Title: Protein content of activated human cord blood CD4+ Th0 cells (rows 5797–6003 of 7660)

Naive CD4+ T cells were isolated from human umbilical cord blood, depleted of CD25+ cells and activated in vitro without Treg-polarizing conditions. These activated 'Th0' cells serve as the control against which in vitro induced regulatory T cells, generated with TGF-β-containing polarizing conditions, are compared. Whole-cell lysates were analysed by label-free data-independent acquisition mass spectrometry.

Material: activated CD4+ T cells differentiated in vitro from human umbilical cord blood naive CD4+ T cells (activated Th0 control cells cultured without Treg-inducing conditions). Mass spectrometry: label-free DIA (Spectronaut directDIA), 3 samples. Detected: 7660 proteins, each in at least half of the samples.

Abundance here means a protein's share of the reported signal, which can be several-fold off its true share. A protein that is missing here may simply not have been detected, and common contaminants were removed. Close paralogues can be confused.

gene,abundance (ppm)
AFTPH,2.8
HAUS7,2.8
FKBP7,2.8
PMM2,2.8
ARMH3,2.8
SEC24D,2.8
CCDC25,2.8
ANKIB1,2.8
JMJD1C,2.8
SPOP,2.8
ERICH1,2.8
GRIPAP1,2.8
CCDC14,2.8
PHEX,2.8
WHR1,2.8
TMCC1,2.8
INSR,2.8
ATP8B2,2.8
DNAJC18,2.8
EHBP1L1,2.8
GEMIN8,2.8
BBC3,2.8
WDR44,2.8
AAMP,2.8
ADAM9,2.8
ITGA3,2.8
GLUL,2.8
GID8,2.8
C11orf54,2.8
HEMK1,2.8
LIMS1,2.8
SLC26A6,2.8
CCR7,2.8
VPS33B,2.8
AGRN,2.8
AAR2,2.8
HIDE1,2.8
DNPH1,2.8
LRRC32,2.8
ALKBH7,2.8
P4HA2,2.8
SMAD2,2.8
IRF3,2.8
PDXK,2.8
DAPK1,2.7
RMDN2,2.7
TSNAX,2.7
TXNDC11,2.7
GAL3ST4,2.7
ZZEF1,2.7
GNB1L,2.7
PACSIN3,2.7
DHRSX,2.7
AFF4,2.7
HOXB4,2.7
MTFR1,2.7
CCDC174,2.7
NLRP1,2.7
ARL5B,2.7
USP47,2.7
MZB1,2.7
SERAC1,2.7
NME4,2.7
RNF168,2.7
JPT1,2.7
URGCP,2.7
MXI1,2.7
NOPCHAP1,2.7
EXOC5,2.7
RAB34,2.7
ARHGAP27,2.7
PON2,2.7
BICRAL,2.7
MED6,2.7
ATF7IP,2.7
UGDH,2.7
ARL14EP,2.7
IFRD2,2.7
NDUFAF5,2.7
MAGED1,2.7
LIMD1,2.7
SCLY,2.7
GEMIN7,2.7
CD79B,2.7
ITGB1BP1,2.7
USP1,2.7
RRN3,2.7
SINHCAF,2.7
IKBKG,2.7
EXO1,2.7
ZNF775,2.7
MBTPS1,2.7
CNEP1R1,2.7
CCP110,2.7
ZFAND2B,2.7
RMC1,2.7
TPD52,2.7
RNGTT,2.7
TMED8,2.7
GTPBP2,2.7
KCTD12,2.7
TLK1,2.7
AGFG2,2.7
SLC19A2,2.7
ACVR1B,2.7
JMJD8,2.7
KCTD10,2.7
GPBP1,2.7
KCMF1,2.7
TRBV3-1,2.7
REXO1,2.7
ACTR1A,2.7
CCNH,2.6
FNDC3B,2.6
ZNF451,2.6
KRIT1,2.6
FTSJ1,2.6
SKA3,2.6
COMMD1,2.6
BCAP29,2.6
SEPHS2,2.6
BLOC1S3,2.6
CDYL2,2.6
ANKRD12,2.6
EP400P1,2.6
TTC14,2.6
SIMC1,2.6
KNL1,2.6
GLCE,2.6
LDLRAP1,2.6
GCLM,2.6
SENP5,2.6
VPS26C,2.6
TRAPPC12,2.6
LDAF1,2.6
FHOD1,2.6
PAQR8,2.6
THAP1,2.6
WDR20,2.6
DHPS,2.6
THEMIS2,2.6
STOML1,2.6
MAPK9,2.6
SETD5,2.6
AKIP1,2.6
NSUN3,2.6
PRXL2B,2.6
PI4KB,2.6
RASSF1,2.6
ZDHHC21,2.6
RALGAPB,2.6
SHPK,2.6
WWP1,2.6
PAPOLG,2.6
TSC22D4,2.6
MFSD14A,2.6
ITGB3BP,2.6
DERPC,2.6
TBCE,2.6
ADAT1,2.6
LHPP,2.6
LRRC1,2.6
TRNAU1AP,2.6
RGPD1/RGPD2,2.6
CDC7,2.6
GNA12,2.6
MTFMT,2.6
MRI1,2.6
MYO5A,2.5
ACTR10,2.5
NAXD,2.5
SLC35F3,2.5
RIMOC1,2.5
QRICH1,2.5
RFX3,2.5
DLGAP4,2.5
JUN,2.5
FOSL2,2.5
CCDC82,2.5
ARL5A,2.5
POLR3D,2.5
KRCC1,2.5
RABGGTB,2.5
TRAPPC8,2.5
ELP2,2.5
IL6ST,2.5
POC1A,2.5
ARL6IP1,2.5
CBX6,2.5
FOSL1,2.5
FBXO4,2.5
LRRC58,2.5
PNKD,2.5
CASC3,2.5
KIF15,2.5
NIBAN1,2.5
PXK,2.5
GMPR2,2.5
DOCK11,2.5
TCEA3,2.5
TVP23B,2.5
AGTPBP1,2.5
NFIL3,2.5
ZNF507,2.5
CLCN6,2.5
SAMD9,2.5
NEURL4,2.5